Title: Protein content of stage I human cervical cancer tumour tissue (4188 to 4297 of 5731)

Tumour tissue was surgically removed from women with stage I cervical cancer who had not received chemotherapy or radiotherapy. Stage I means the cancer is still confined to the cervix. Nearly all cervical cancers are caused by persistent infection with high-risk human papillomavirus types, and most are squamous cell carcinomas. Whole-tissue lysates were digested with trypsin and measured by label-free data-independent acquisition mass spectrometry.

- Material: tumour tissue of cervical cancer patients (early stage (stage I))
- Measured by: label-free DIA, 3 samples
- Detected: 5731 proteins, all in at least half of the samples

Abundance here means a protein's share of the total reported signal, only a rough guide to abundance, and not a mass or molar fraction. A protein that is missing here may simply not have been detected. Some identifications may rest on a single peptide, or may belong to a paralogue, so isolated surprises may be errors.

{"Rank": 4188, "Gene": "MRPL15", "Accession": "Q9P015", "Description": "Large ribosomal subunit protein uL15m", "Share (ppm)": 15, "Detected in": "3/3"}
{"Rank": 4189, "Gene": "POLR1A", "Accession": "O95602", "Description": "DNA-directed RNA polymerase I subunit RPA1", "Share (ppm)": 15, "Detected in": "3/3"}
{"Rank": 4190, "Gene": "NELFA", "Accession": "Q9H3P2", "Description": "Negative elongation factor A", "Share (ppm)": 15, "Detected in": "3/3"}
{"Rank": 4191, "Gene": "TAGLN3", "Accession": "Q9UI15", "Description": "Transgelin-3", "Share (ppm)": 15, "Detected in": "2/3"}
{"Rank": 4192, "Gene": "SLC12A7", "Accession": "Q9Y666", "Description": "Solute carrier family 12 member 7", "Share (ppm)": 15, "Detected in": "3/3"}
{"Rank": 4193, "Gene": "CUL1", "Accession": "Q13616", "Description": "Cullin-1", "Share (ppm)": 15, "Detected in": "3/3"}
{"Rank": 4194, "Gene": "HS2ST1", "Accession": "Q7LGA3", "Description": "Heparan sulfate 2-O-sulfotransferase 1", "Share (ppm)": 15, "Detected in": "3/3"}
{"Rank": 4195, "Gene": "UBE4A", "Accession": "Q14139", "Description": "Ubiquitin conjugation factor E4 A", "Share (ppm)": 15, "Detected in": "3/3"}
{"Rank": 4196, "Gene": "RNF31", "Accession": "Q96EP0", "Description": "E3 ubiquitin-protein ligase RNF31", "Share (ppm)": 15, "Detected in": "3/3"}
{"Rank": 4197, "Gene": "ERGIC2", "Accession": "Q96RQ1", "Description": "Endoplasmic reticulum-Golgi intermediate compartment protein 2", "Share (ppm)": 15, "Detected in": "3/3"}
{"Rank": 4198, "Gene": "PTDSS1", "Accession": "P48651", "Description": "Phosphatidylserine synthase 1", "Share (ppm)": 15, "Detected in": "3/3"}
{"Rank": 4199, "Gene": "CXCL10", "Accession": "P02778", "Description": "C-X-C motif chemokine 10", "Share (ppm)": 15, "Detected in": "2/3"}
{"Rank": 4200, "Gene": "PODN", "Accession": "Q7Z5L7", "Description": "Podocan", "Share (ppm)": 15, "Detected in": "2/3"}
{"Rank": 4201, "Gene": "SUMF1", "Accession": "Q8NBK3", "Description": "Formylglycine-generating enzyme", "Share (ppm)": 15, "Detected in": "2/3"}
{"Rank": 4202, "Gene": "PIGS", "Accession": "Q96S52", "Description": "GPI-anchor transamidase component PIGS", "Share (ppm)": 15, "Detected in": "3/3"}
{"Rank": 4203, "Gene": "TAF10", "Accession": "Q12962", "Description": "Transcription initiation factor TFIID subunit 10", "Share (ppm)": 15, "Detected in": "3/3"}
{"Rank": 4204, "Gene": "STK38", "Accession": "Q15208", "Description": "Serine/threonine-protein kinase 38", "Share (ppm)": 15, "Detected in": "3/3"}
{"Rank": 4205, "Gene": "SAMD9", "Accession": "Q5K651", "Description": "Sterile alpha motif domain-containing protein 9", "Share (ppm)": 15, "Detected in": "3/3"}
{"Rank": 4206, "Gene": "PTPRA", "Accession": "P18433", "Description": "Receptor-type tyrosine-protein phosphatase alpha", "Share (ppm)": 15, "Detected in": "3/3"}
{"Rank": 4207, "Gene": "ARFGAP2", "Accession": "Q8N6H7", "Description": "ADP-ribosylation factor GTPase-activating protein 2", "Share (ppm)": 15, "Detected in": "3/3"}
{"Rank": 4208, "Gene": "DCLK1", "Accession": "O15075", "Description": "Serine/threonine-protein kinase DCLK1", "Share (ppm)": 15, "Detected in": "3/3"}
{"Rank": 4209, "Gene": "PCP4", "Accession": "P48539", "Description": "Calmodulin regulator protein PCP4", "Share (ppm)": 15, "Detected in": "2/3"}
{"Rank": 4210, "Gene": "MSTO1", "Accession": "Q9BUK6", "Description": "Protein misato homolog 1", "Share (ppm)": 15, "Detected in": "2/3"}
{"Rank": 4211, "Gene": "ATRN", "Accession": "O75882", "Description": "Attractin", "Share (ppm)": 15, "Detected in": "3/3"}
{"Rank": 4212, "Gene": "DCK", "Accession": "P27707", "Description": "Deoxycytidine kinase", "Share (ppm)": 15, "Detected in": "3/3"}
{"Rank": 4213, "Gene": "PDCD11", "Accession": "Q14690", "Description": "Protein RRP5 homolog", "Share (ppm)": 15, "Detected in": "3/3"}
{"Rank": 4214, "Gene": "ENSG00000126247", "Accession": "ENST00000586963", "Description": "", "Share (ppm)": 15, "Detected in": "3/3"}
{"Rank": 4215, "Gene": "CLPB", "Accession": "Q9H078", "Description": "Mitochondrial disaggregase", "Share (ppm)": 15, "Detected in": "2/3"}
{"Rank": 4216, "Gene": "QSOX1", "Accession": "O00391", "Description": "Sulfhydryl oxidase 1", "Share (ppm)": 15, "Detected in": "3/3"}
{"Rank": 4217, "Gene": "S100B", "Accession": "P04271", "Description": "Protein S100-B", "Share (ppm)": 15, "Detected in": "3/3"}
{"Rank": 4218, "Gene": "FAM83B", "Accession": "Q5T0W9", "Description": "Protein FAM83B", "Share (ppm)": 15, "Detected in": "2/3"}
{"Rank": 4219, "Gene": "PRKAB2", "Accession": "O43741", "Description": "5'-AMP-activated protein kinase subunit beta-2", "Share (ppm)": 15, "Detected in": "2/3"}
{"Rank": 4220, "Gene": "ENSG00000162923", "Accession": "ENST00000414423", "Description": "", "Share (ppm)": 15, "Detected in": "3/3"}
{"Rank": 4221, "Gene": "POGLUT1", "Accession": "Q8NBL1", "Description": "Protein O-glucosyltransferase 1", "Share (ppm)": 15, "Detected in": "3/3"}
{"Rank": 4222, "Gene": "EXOC2", "Accession": "Q96KP1", "Description": "Exocyst complex component 2", "Share (ppm)": 15, "Detected in": "3/3"}
{"Rank": 4223, "Gene": "ENSG00000099783", "Accession": "ENST00000597270", "Description": "", "Share (ppm)": 15, "Detected in": "2/3"}
{"Rank": 4224, "Gene": "PBXIP1", "Accession": "Q96AQ6", "Description": "Pre-B-cell leukemia transcription factor-interacting protein 1", "Share (ppm)": 14, "Detected in": "3/3"}
{"Rank": 4225, "Gene": "PEX11B", "Accession": "O96011", "Description": "Peroxisomal membrane protein 11B", "Share (ppm)": 14, "Detected in": "2/3"}
{"Rank": 4226, "Gene": "DDX47", "Accession": "Q9H0S4", "Description": "Probable ATP-dependent RNA helicase DDX47", "Share (ppm)": 14, "Detected in": "3/3"}
{"Rank": 4227, "Gene": "PISD", "Accession": "Q9UG56", "Description": "Phosphatidylserine decarboxylase proenzyme, mitochondrial", "Share (ppm)": 14, "Detected in": "3/3"}
{"Rank": 4228, "Gene": "ATG4B", "Accession": "Q9Y4P1", "Description": "Cysteine protease ATG4B", "Share (ppm)": 14, "Detected in": "3/3"}
{"Rank": 4229, "Gene": "MRPL10", "Accession": "Q7Z7H8", "Description": "Large ribosomal subunit protein uL10m", "Share (ppm)": 14, "Detected in": "2/3"}
{"Rank": 4230, "Gene": "DOCK11", "Accession": "Q5JSL3", "Description": "Dedicator of cytokinesis protein 11", "Share (ppm)": 14, "Detected in": "2/3"}
{"Rank": 4231, "Gene": "NMNAT1", "Accession": "Q9HAN9", "Description": "Nicotinamide/nicotinic acid mononucleotide adenylyltransferase 1", "Share (ppm)": 14, "Detected in": "3/3"}
{"Rank": 4232, "Gene": "TIMM22", "Accession": "Q9Y584", "Description": "Mitochondrial import inner membrane translocase subunit Tim22", "Share (ppm)": 14, "Detected in": "3/3"}
{"Rank": 4233, "Gene": "SHOC2", "Accession": "Q9UQ13", "Description": "Leucine-rich repeat protein SHOC-2", "Share (ppm)": 14, "Detected in": "3/3"}
{"Rank": 4234, "Gene": "PBRM1", "Accession": "Q86U86", "Description": "Protein polybromo-1", "Share (ppm)": 14, "Detected in": "3/3"}
{"Rank": 4235, "Gene": "ZC3H7B", "Accession": "Q9UGR2", "Description": "Zinc finger CCCH domain-containing protein 7B", "Share (ppm)": 14, "Detected in": "3/3"}
{"Rank": 4236, "Gene": "PXMP2", "Accession": "Q9NR77", "Description": "Peroxisomal membrane protein 2", "Share (ppm)": 14, "Detected in": "2/3"}
{"Rank": 4237, "Gene": "MAIP1", "Accession": "Q8WWC4", "Description": "m-AAA protease-interacting protein 1, mitochondrial", "Share (ppm)": 14, "Detected in": "3/3"}
{"Rank": 4238, "Gene": "BOLA1", "Accession": "Q9Y3E2", "Description": "BolA-like protein 1", "Share (ppm)": 14, "Detected in": "3/3"}
{"Rank": 4239, "Gene": "ENSG00000104691", "Accession": "ENST00000522968", "Description": "", "Share (ppm)": 14, "Detected in": "3/3"}
{"Rank": 4240, "Gene": "NCF2", "Accession": "P19878", "Description": "Neutrophil cytosol factor 2", "Share (ppm)": 14, "Detected in": "3/3"}
{"Rank": 4241, "Gene": "TRAPPC11", "Accession": "Q7Z392", "Description": "Trafficking protein particle complex subunit 11", "Share (ppm)": 14, "Detected in": "3/3"}
{"Rank": 4242, "Gene": "RRP15", "Accession": "Q9Y3B9", "Description": "RRP15-like protein", "Share (ppm)": 14, "Detected in": "2/3"}
{"Rank": 4243, "Gene": "HSPA12B", "Accession": "Q96MM6", "Description": "Heat shock 70 kDa protein 12B", "Share (ppm)": 14, "Detected in": "2/3"}
{"Rank": 4244, "Gene": "PDPK1", "Accession": "O15530", "Description": "3-phosphoinositide-dependent protein kinase 1", "Share (ppm)": 14, "Detected in": "3/3"}
{"Rank": 4245, "Gene": "WDR7", "Accession": "Q9Y4E6", "Description": "WD repeat-containing protein 7", "Share (ppm)": 14, "Detected in": "2/3"}
{"Rank": 4246, "Gene": "BLOC1S3", "Accession": "Q6QNY0", "Description": "Biogenesis of lysosome-related organelles complex 1 subunit 3", "Share (ppm)": 14, "Detected in": "3/3"}
{"Rank": 4247, "Gene": "C11orf98", "Accession": "E9PRG8", "Description": "Uncharacterized protein C11orf98", "Share (ppm)": 14, "Detected in": "3/3"}
{"Rank": 4248, "Gene": "BPHL", "Accession": "Q86WA6", "Description": "Serine hydrolase BPHL", "Share (ppm)": 14, "Detected in": "3/3"}
{"Rank": 4249, "Gene": "TRIP11", "Accession": "Q15643", "Description": "Thyroid receptor-interacting protein 11", "Share (ppm)": 14, "Detected in": "3/3"}
{"Rank": 4250, "Gene": "PHIP", "Accession": "Q8WWQ0", "Description": "PH-interacting protein", "Share (ppm)": 14, "Detected in": "3/3"}
{"Rank": 4251, "Gene": "ENSG00000055163", "Accession": "ENST00000522463", "Description": "", "Share (ppm)": 14, "Detected in": "3/3"}
{"Rank": 4252, "Gene": "STK38L", "Accession": "Q9Y2H1", "Description": "Serine/threonine-protein kinase 38-like", "Share (ppm)": 14, "Detected in": "3/3"}
{"Rank": 4253, "Gene": "RAB11FIP1", "Accession": "Q6WKZ4", "Description": "Rab11 family-interacting protein 1", "Share (ppm)": 14, "Detected in": "3/3"}
{"Rank": 4254, "Gene": "PLAUR", "Accession": "Q03405", "Description": "Urokinase plasminogen activator surface receptor", "Share (ppm)": 14, "Detected in": "3/3"}
{"Rank": 4255, "Gene": "TMEM126A", "Accession": "Q9H061", "Description": "Transmembrane protein 126A", "Share (ppm)": 14, "Detected in": "3/3"}
{"Rank": 4256, "Gene": "MFN2", "Accession": "O95140", "Description": "Mitofusin-2", "Share (ppm)": 14, "Detected in": "3/3"}
{"Rank": 4257, "Gene": "RBM42", "Accession": "Q9BTD8", "Description": "RNA-binding protein 42", "Share (ppm)": 14, "Detected in": "2/3"}
{"Rank": 4258, "Gene": "MAP2K4", "Accession": "P45985", "Description": "Dual specificity mitogen-activated protein kinase kinase 4", "Share (ppm)": 14, "Detected in": "3/3"}
{"Rank": 4259, "Gene": "CTR9", "Accession": "Q6PD62", "Description": "RNA polymerase-associated protein CTR9 homolog", "Share (ppm)": 14, "Detected in": "3/3"}
{"Rank": 4260, "Gene": "STK4", "Accession": "Q13043", "Description": "Serine/threonine-protein kinase 4", "Share (ppm)": 14, "Detected in": "3/3"}
{"Rank": 4261, "Gene": "SRCAP", "Accession": "Q6ZRS2", "Description": "Helicase SRCAP", "Share (ppm)": 14, "Detected in": "3/3"}
{"Rank": 4262, "Gene": "IFIT2", "Accession": "P09913", "Description": "Interferon-induced protein with tetratricopeptide repeats 2", "Share (ppm)": 14, "Detected in": "2/3"}
{"Rank": 4263, "Gene": "PIAS1/PIAS2", "Accession": "O75925", "Description": "E3 SUMO-protein ligase PIAS1", "Share (ppm)": 14, "Detected in": "3/3"}
{"Rank": 4264, "Gene": "MBD3", "Accession": "O95983", "Description": "Methyl-CpG-binding domain protein 3", "Share (ppm)": 14, "Detected in": "3/3"}
{"Rank": 4265, "Gene": "RBKS", "Accession": "Q9H477", "Description": "Ribokinase", "Share (ppm)": 14, "Detected in": "2/3"}
{"Rank": 4266, "Gene": "NRP1", "Accession": "O14786", "Description": "Neuropilin-1", "Share (ppm)": 14, "Detected in": "3/3"}
{"Rank": 4267, "Gene": "MRPL13", "Accession": "Q9BYD1", "Description": "Large ribosomal subunit protein uL13m", "Share (ppm)": 14, "Detected in": "3/3"}
{"Rank": 4268, "Gene": "ODR4", "Accession": "Q5SWX8", "Description": "Protein odr-4 homolog", "Share (ppm)": 14, "Detected in": "3/3"}
{"Rank": 4269, "Gene": "C9orf78", "Accession": "Q9NZ63", "Description": "Splicing factor C9orf78", "Share (ppm)": 14, "Detected in": "2/3"}
{"Rank": 4270, "Gene": "GIMAP1", "Accession": "Q8WWP7", "Description": "GTPase IMAP family member 1", "Share (ppm)": 14, "Detected in": "3/3"}
{"Rank": 4271, "Gene": "WLS", "Accession": "Q5T9L3", "Description": "Protein wntless homolog", "Share (ppm)": 14, "Detected in": "3/3"}
{"Rank": 4272, "Gene": "ELF1", "Accession": "P32519", "Description": "ETS-related transcription factor Elf-1", "Share (ppm)": 14, "Detected in": "3/3"}
{"Rank": 4273, "Gene": "SNX8", "Accession": "Q9Y5X2", "Description": "Sorting nexin-8", "Share (ppm)": 14, "Detected in": "3/3"}
{"Rank": 4274, "Gene": "FCGRT", "Accession": "P55899", "Description": "IgG receptor FcRn large subunit p51", "Share (ppm)": 14, "Detected in": "3/3"}
{"Rank": 4275, "Gene": "KIF23", "Accession": "Q02241", "Description": "Kinesin-like protein KIF23", "Share (ppm)": 14, "Detected in": "2/3"}
{"Rank": 4276, "Gene": "ENSG00000173465", "Accession": "ENST00000531405", "Description": "", "Share (ppm)": 14, "Detected in": "3/3"}
{"Rank": 4277, "Gene": "ALDH1L2", "Accession": "Q3SY69", "Description": "Mitochondrial 10-formyltetrahydrofolate dehydrogenase", "Share (ppm)": 14, "Detected in": "3/3"}
{"Rank": 4278, "Gene": "BMS1", "Accession": "Q14692", "Description": "Ribosome biogenesis protein BMS1 homolog", "Share (ppm)": 14, "Detected in": "3/3"}
{"Rank": 4279, "Gene": "MAPRE2", "Accession": "Q15555", "Description": "Microtubule-associated protein RP/EB family member 2", "Share (ppm)": 14, "Detected in": "3/3"}
{"Rank": 4280, "Gene": "GGCX", "Accession": "P38435", "Description": "Vitamin K-dependent gamma-carboxylase", "Share (ppm)": 14, "Detected in": "2/3"}
{"Rank": 4281, "Gene": "KDSR", "Accession": "Q06136", "Description": "3-ketodihydrosphingosine reductase", "Share (ppm)": 14, "Detected in": "3/3"}
{"Rank": 4282, "Gene": "TOE1", "Accession": "Q96GM8", "Description": "Target of EGR1 protein 1", "Share (ppm)": 14, "Detected in": "3/3"}
{"Rank": 4283, "Gene": "CLPX", "Accession": "O76031", "Description": "ATP-dependent clpX-like chaperone, mitochondrial", "Share (ppm)": 14, "Detected in": "3/3"}
{"Rank": 4284, "Gene": "SASH3", "Accession": "O75995", "Description": "SAM and SH3 domain-containing protein 3", "Share (ppm)": 14, "Detected in": "2/3"}
{"Rank": 4285, "Gene": "BAZ1A", "Accession": "Q9NRL2", "Description": "Bromodomain adjacent to zinc finger domain protein 1A", "Share (ppm)": 14, "Detected in": "2/3"}
{"Rank": 4286, "Gene": "MARK2", "Accession": "Q7KZI7", "Description": "Serine/threonine-protein kinase MARK2", "Share (ppm)": 14, "Detected in": "3/3"}
{"Rank": 4287, "Gene": "TMOD1", "Accession": "P28289", "Description": "Tropomodulin-1", "Share (ppm)": 14, "Detected in": "2/3"}
{"Rank": 4288, "Gene": "EMC3", "Accession": "Q9P0I2", "Description": "ER membrane protein complex subunit 3", "Share (ppm)": 14, "Detected in": "3/3"}
{"Rank": 4289, "Gene": "EMG1", "Accession": "Q92979", "Description": "Ribosomal RNA small subunit methyltransferase NEP1", "Share (ppm)": 14, "Detected in": "3/3"}
{"Rank": 4290, "Gene": "RXRB", "Accession": "P28702", "Description": "Retinoic acid receptor RXR-beta", "Share (ppm)": 14, "Detected in": "3/3"}
{"Rank": 4291, "Gene": "MAP7", "Accession": "Q14244", "Description": "Ensconsin", "Share (ppm)": 14, "Detected in": "3/3"}
{"Rank": 4292, "Gene": "INIP", "Accession": "Q9NRY2", "Description": "SOSS complex subunit C", "Share (ppm)": 14, "Detected in": "3/3"}
{"Rank": 4293, "Gene": "KIFC1", "Accession": "Q9BW19", "Description": "Kinesin-like protein KIFC1", "Share (ppm)": 14, "Detected in": "2/3"}
{"Rank": 4294, "Gene": "HYI", "Accession": "Q5T013", "Description": "Putative hydroxypyruvate isomerase", "Share (ppm)": 14, "Detected in": "2/3"}
{"Rank": 4295, "Gene": "PPP1R21", "Accession": "Q6ZMI0", "Description": "Protein phosphatase 1 regulatory subunit 21", "Share (ppm)": 14, "Detected in": "3/3"}
{"Rank": 4296, "Gene": "OGT", "Accession": "O15294", "Description": "UDP-N-acetylglucosamine--peptide N-acetylglucosaminyltransferase 110 kDa subunit", "Share (ppm)": 14, "Detected in": "3/3"}
{"Rank": 4297, "Gene": "C8B", "Accession": "P07358", "Description": "Complement component C8 beta chain", "Share (ppm)": 14, "Detected in": "3/3"}